TMEM65 Transmembrane protein 65 in Macaca fascicularis

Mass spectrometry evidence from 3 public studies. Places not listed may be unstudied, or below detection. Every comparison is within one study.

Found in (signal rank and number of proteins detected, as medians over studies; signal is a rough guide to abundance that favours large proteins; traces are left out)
• spinal cord: #1400 of 5200 (1 study)
• cerebral cortex: #1600 of 5300 (1 study)
• sperm: #1000 of 1500 (1 study)

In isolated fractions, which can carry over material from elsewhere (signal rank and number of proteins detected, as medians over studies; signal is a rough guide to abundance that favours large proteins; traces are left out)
• cerebral cortex, synaptosomes: #640 of 7900 (1 study)